Mus musculus Phka2 (Phosphorylase b kinase regulatory subunit alpha, liver isoform)

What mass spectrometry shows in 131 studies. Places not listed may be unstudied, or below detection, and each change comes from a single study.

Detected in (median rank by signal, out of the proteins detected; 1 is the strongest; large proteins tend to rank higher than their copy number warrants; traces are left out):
* MH22a cells | #1300 of 6300 (1 study)
* quadriceps muscle | #1200 of 4200 (2 studies, 1100 to 1400)
* epididymal white adipose tissue | #1600 of 6700 (2 studies, 770 to 2400)
* brown adipose tissue | #1600 of 6000 (5 studies, 390 to 4300)
* subcutaneous white adipose tissue | #2100 of 6900 (2 studies, 1200 to 2900)
* primary neurons | #2400 of 9200 (1 study)
* dorsal root ganglion | #2400 of 8800 (2 studies, 2300 to 2500)
* subcutaneous adipose tissue | #2600 of 8700 (1 study)
* lung neutrophils | #1800 of 4200 (1 study)
* cortical astrocytes | #2400 of 6500 (1 study)
* visceral adipose tissue | #2800 of 8700 (1 study)
* GT1-7 cells | #1800 of 3700 (1 study)
* splenic red pulp macrophages | #2500 of 6400 (1 study)
* glomeruli | #3200 of 9700 (1 study)
* bone marrow neutrophils | #2100 of 4000 (3 studies, 2000 to 2600)
* MutuDC cells | #2600 of 6400 (1 study)
* N9 microglia | #2600 of 6300 (1 study)
* skeletal muscle | #2700 of 6600 (2 studies, 2100 to 3400)
* hepatocytes | #3000 of 7700 (2 studies, 2500 to 3600)
* thoracic aorta | #3100 of 7900 (1 study)
* liver | #2600 of 5700 (51 studies, middle half 2200 to 3100)
* pancreas | #3200 of 7900 (1 study)
* hematopoietic progenitor cells | #2900 of 6600 (1 study)
* NSC-34 cells | #3000 of 6300 (1 study)
* AML cells | #2900 of 5600 (1 study)
* heart left ventricle | #2800 of 5000 (1 study)
* bone marrow | #3500 of 7600 (2 studies, 2700 to 4200)
* adipose tissue | #3200 of 6500 (1 study)
* spermatocytes | #3400 of 7000 (1 study)
* heart | #2900 of 5200 (4 studies, 2400 to 3700)
* mini-oocytes | #3200 of 6000 (1 study)
* cerebellum | #3500 of 6700 (2 studies, 3000 to 4000)
* spleen | #4200 of 8800 (2 studies, 3400 to 5100)
* blood progenitor cells | #4200 of 8300 (1 study)
* IMG microglial cells | #4200 of 7800 (2 studies, 3700 to 4700)
* leukemia stem cells | #3700 of 6100 (2 studies, 2600 to 4900)
* bone marrow-derived macrophages | #3800 of 6300 (2 studies, 3800 to 3900)
* hippocampus | #4000 of 6700 (3 studies, 3800 to 4300)
* brain | #4800 of 9400 (3 studies, 2200 to 5000)
* blood myeloid cells | #3900 of 6000 (1 study)
* striatum | #4500 of 7800 (3 studies, 3900 to 4800)
* NIH-3T3 cells | #4300 of 6800 (1 study)
* lung fibroblasts | #4400 of 7100 (1 study)
* embryonic stem cells | #4200 of 6400 (1 study)
* bone marrow inflammatory monocytes | #4300 of 6700 (1 study)
* gonadal adipose tissue | #4200 of 6400 (1 study)
* hippocampal neurons | #4800 of 8000 (1 study)
* spermatogonia | #4600 of 7300 (1 study)
* gonadal white adipocytes | #5000 of 7600 (1 study)
* B cells | #5000 of 7500 (1 study)
* embryonic fibroblasts | #5100 of 7700 (3 studies, 2700 to 5500)
* cerebral cortex | #4900 of 7000 (1 study)
* spinal cord macrophages | #5400 of 8400 (1 study)
* spinal cord stem cell cultures | #5200 of 7700 (1 study)
* thalamus | #5600 of 8800 (1 study)
* fibroblasts | #5400 of 7900 (1 study)

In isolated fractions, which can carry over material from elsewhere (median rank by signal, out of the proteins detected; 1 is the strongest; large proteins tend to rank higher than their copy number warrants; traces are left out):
* brain endothelial cells, extracellular vesicles | #810 of 4900 (1 study)
* liver, membranes | #920 of 3500 (1 study)
* liver, nuclear extract | #1900 of 6500 (1 study)

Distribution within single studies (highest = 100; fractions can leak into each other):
* liver 100, kidney 40, brain 39
* dorsal spinal cord 100, dorsal root ganglion 38, paw skin 6, sciatic nerve 3

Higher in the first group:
* B cells purified from lymph nodes of adult C57BL/6 mice; anti-CD40 + IL-4 (40 h) vs naive: 3.1x (n=3)
* B cells purified from lymph nodes of adult C57BL/6 mice; anti-IgM + anti-CD40 + IL-4 (40 h) vs naive: 4.5x (n=3)
* B cells purified from lymph nodes of adult C57BL/6 mice; anti-IgM + IL-4 (40 h) vs naive: 3.5x (n=3)
* mouse EPP2 pancreatic cancer cells with doxycycline-induced Cas9; 50 nM rapamycin (40 h) vs DMSO in Elp3 knockout cells: 1.6x (n=5)
* cytoplasmic fraction of livers from 3-month-old C57BL/6 mice; p62 S351A knock-in vs p62 wild type, both with hepatocyte Atg7 knockout: 1.7x
* oocytes isolated from mouse ovaries; postnatal day 21 vs day 15: 1.5x (n=6)
* sorted male germ cells from mouse testis; round spermatids vs late diplotene spermatocytes: quantified only in Round spermatids (n=3)

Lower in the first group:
* B cells purified from lymph nodes of adult C57BL/6 mice; anti-IgM (40 h) vs naive: quantified only in naive (n=3)
* interscapular brown adipose tissue of mice; high-fat diet vs normal chow diet: 2.2x (n=4)
* mouse embryonic fibroblasts and early iPSC colonies during reprogramming with Yamanaka factors; CYLD-deficient vs wild-type, day 4 of reprogramming: quantified only in WT day 4 (n=3)
* immortalized adult-derived mouse microglial (IMG) cells; LPS (24 h) vs untreated, in wild type cells: 1.5x (n=3)
* leukemia stem cell-enriched GFP+Kit+ bone marrow cells from mice transplanted with LSK cells transduced with an oncogene; AML1-ETO-driven vs MLL-AF9-driven leukemia: 3.8x (n=4)
* liver of male C57BL/6 mice; CCl4 vs olive oil control: 1.6x (n=3)
* livers of adult female mice after 24 h fasting; hepatocyte Tsc1 knockout with RagA GTP vs wild type: 1.5x (n=4)
* liver of mice; liver-specific Lonp1 knockout vs wild type: 1.7x (n=3)
* cytoplasmic fraction of livers from 3-month-old C57BL/6 mice; hepatocyte-specific Atg7 knockout vs control: 2x
* cytoplasmic fraction of livers from 3-month-old C57BL/6 mice; hepatocyte Atg7 knockout with p62 T352A vs control: 1.5x
* macrophages differentiated in culture from mouse Hoxb8 progenitors with M-CSF; poly(I:C) (10 µg/ml, 24 h) vs untrained: 2.8x (n=4)
* cultured primary mouse mast cells; IL-4 and IL-33 vs untreated: 1.6x (n=4)
* sorted male germ cells from mouse testis; early pachytene vs zygotene spermatocytes: 3x (n=3)
* visceral white adipose tissue of adult male C57BL/6 mice; high-fat diet vs control diet: 1.8x (n=6)

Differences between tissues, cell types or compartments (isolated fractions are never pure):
* Mus musculus; dorsal spinal cord vs dorsal root ganglia: 2.7x higher (n=6)
* Mus musculus nuclear extract; kidney vs liver, ZT4: 3.7x lower (n=3)
* Mus musculus nuclear extract; kidney vs liver, ZT7: 4.4x lower (n=3)
* Mus musculus; liver vs brain: 1.4x lower (n=2)
* Mus musculus; liver vs brain: 2.5x higher (n=2)
* Mus musculus nuclear extract; lung vs liver, ZT7: 4.6x lower (n=3)
* Mus musculus nuclear extract; lung vs liver, ZT10: 4x lower (n=3)

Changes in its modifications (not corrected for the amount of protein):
* S1015 phosphorylation (Q8BWJ3): 3T3-L1 adipocytes differentiated in culture from fibroblasts; insulin stimulation vs no insulin, both untreated: 2x lower (n=4)
* S1015 phosphorylation (Q8BWJ3): mouse 3T3-L1 adipocytes differentiated in culture; insulin (100 nM, 10 min) vs no insulin, in control cells: 1.8x lower (n=6)
* S1015 phosphorylation (Q8BWJ3): mouse 3T3-L1 adipocytes differentiated in culture; insulin (100 nM, 10 min) vs no insulin, in MPQ-treated cells: 2.1x lower (n=4)
* S1015 phosphorylation (Q8BWJ3): mouse 3T3-L1 adipocytes differentiated in culture; chronic insulin vs untreated, both insulin-stimulated: 1.6x lower (n=4)
* S1015 phosphorylation (Q8BWJ3): mouse 3T3-L1 adipocytes differentiated in culture; TNF vs untreated, both insulin-stimulated: 1.6x lower (n=4)
* S1015 phosphorylation (Q8BWJ3): mouse 3T3-L1 adipocytes differentiated in culture; TNF vs untreated, both unstimulated: 2.2x lower (n=4)
* S1015 phosphorylation (Q8BWJ3): left ventricle tissue of adult mice; enalapril and metoprolol vs saline, in sham-operated mice: 2.2x lower (n=6)
* S1015 phosphorylation (Q8BWJ3): muscle bundles of mice; compound 258 (2 h) vs vehicle (2 h): 2.2x higher (n=5)
* S1015 phosphorylation (Q8BWJ3): muscle bundles of mice; compound 258 (30 min) vs vehicle (30 min): 1.9x higher (n=5)
* S1044 phosphorylation (Q8BWJ3): liver of mice; long-acting glucagon analogue vs vehicle, chow diet: 2.4x lower (n=4)
* S1044 phosphorylation (Q8BWJ3): liver of mice; long-acting glucagon analogue vs vehicle, wild type on high-fat diet: 3.6x lower (n=4)
* S729 phosphorylation (Q8BWJ3): 3T3-L1 adipocytes differentiated in culture from fibroblasts; insulin stimulation vs no insulin, both untreated: 3.6x lower (n=4)
* S729 phosphorylation (Q8BWJ3): mouse 3T3-L1 adipocytes differentiated in culture; insulin (100 nM, 10 min) vs no insulin, in control cells: 6.4x lower (n=6)
* S729 phosphorylation (Q8BWJ3): mouse 3T3-L1 adipocytes differentiated in culture; insulin (100 nM, 10 min) vs no insulin, in dexamethasone-treated cells: 3.1x lower (n=4)
* S729 phosphorylation (Q8BWJ3): mouse 3T3-L1 adipocytes differentiated in culture; insulin (100 nM, 10 min) vs no insulin, in MPQ-treated cells: 7.8x lower (n=4)
* S729 phosphorylation (Q8BWJ3): mouse 3T3-L1 adipocytes differentiated in culture; chronic insulin vs untreated, both insulin-stimulated: 1.7x higher (n=4); this study has 3 more such comparisons
* S729 phosphorylation (Q8BWJ3): mouse Ba/F3 pro-B cells expressing JAK2; EPO vs untreated, wild-type JAK2: 1.8x higher (n=4)
* S729 phosphorylation (Q8BWJ3): mouse Ba/F3 pro-B cells expressing JAK2; ruxolitinib and EPO vs EPO alone, wild-type JAK2: 1.7x lower (n=4)
* S729 phosphorylation (Q8BWJ3): mouse Ba/F3 cells expressing FLT3-ITD with the insertion in the juxtamembrane domain; quizartinib (1.5 h) vs untreated: 2.4x higher (n=4)
* S729 phosphorylation (Q8BWJ3): brain (anterior left hemisphere) of mice; P301S (PS19) tauopathy model vs wild type: 1.6x higher (n=4)
* S729 phosphorylation (Q8BWJ3): mouse embryonic stem cells grown in SILAC medium; cisplatin (5 µM, 4 h) vs untreated: 1.5x higher (n=6)
* S729 phosphorylation (Q8BWJ3): mouse embryonic stem cells grown in SILAC medium; etoposide (0.5 µM, 4 h) vs untreated: 2.2x higher (n=2)
* S729 phosphorylation (Q8BWJ3): muscle bundles of mice; compound 258 (2 h) vs vehicle (2 h): 4.3x higher (n=5)
* S729 phosphorylation (Q8BWJ3): muscle bundles of mice; compound 258 (30 min) vs vehicle (30 min): 3.6x higher (n=5)
* S729 phosphorylation (Q8BWJ3): isolated pancreatic islets of mice; norepinephrine (30 min) vs untreated: 1.4x lower (n=3)
* S735 phosphorylation (Q8BWJ3): 3T3-L1 adipocytes differentiated in culture from fibroblasts; insulin stimulation vs no insulin, both untreated: 8.4x higher (n=4)
* S735 phosphorylation (Q8BWJ3): mouse 3T3-L1 adipocytes differentiated in culture; insulin (100 nM, 10 min) vs no insulin, in control cells: 18x higher (n=6)
* S735 phosphorylation (Q8BWJ3): mouse 3T3-L1 adipocytes differentiated in culture; insulin (100 nM, 10 min) vs no insulin, in dexamethasone-treated cells: quantified only in dex insulin (n=4)
* S735 phosphorylation (Q8BWJ3): mouse 3T3-L1 adipocytes differentiated in culture; insulin (100 nM, 10 min) vs no insulin, in antimycin A-treated cells: 13x higher (n=4)
* S735 phosphorylation (Q8BWJ3): mouse 3T3-L1 adipocytes differentiated in culture; chronic insulin vs untreated, both insulin-stimulated: 6.7x lower (n=4); this study has 2 more such comparisons
* S735 phosphorylation (Q8BWJ3): mouse Ba/F3 pro-B cells expressing JAK2 V617F; MEK inhibitor vs DMSO: quantified only in DMSO (n=4)
* S735 phosphorylation (Q8BWJ3): ULK1/ULK2 double knockout mouse embryonic fibroblasts; HBSS starvation (1 h) vs fed DMEM, in ULK1-re-expressing cells: 2.2x lower (n=5)
* S735 phosphorylation (Q8BWJ3): Erk1-knockout, Erk2-null mouse embryonic stem cells expressing analogue-sensitive Erk2 Q103A and inducible cRAF-ErT2; 4OHT induction of cRAF-ErT2 (2 h) vs non-induced, both with DMSO: 2.8x higher (n=3)
* S735 phosphorylation (Q8BWJ3): Erk1-knockout, Erk2-null mouse embryonic stem cells expressing analogue-sensitive Erk2 Q103A and inducible cRAF-ErT2; 1-NM-PP1 vs DMSO pretreatment, both with 4OHT induction: 2.4x lower (n=3)
* S735 phosphorylation (Q8BWJ3): quiescent primary lung fibroblasts from mice, grown to confluence in culture; 450 mOsm/l medium vs 350 mOsm/l control, both at 37 °C: 2.3x higher (n=2)
* S979 phosphorylation (Q8BWJ3): mouse 3T3-L1 adipocytes differentiated in culture; dexamethasone vs untreated, both unstimulated: 2.6x lower (n=4)
* S979 phosphorylation (Q8BWJ3): mouse 3T3-L1 adipocytes differentiated in culture; TNF vs untreated, both unstimulated: 2.1x lower (n=4)
* S983 phosphorylation (Q8BWJ3): mouse 3T3-L1 adipocytes differentiated in culture; TNF vs untreated, both insulin-stimulated: 8.2x lower (n=4)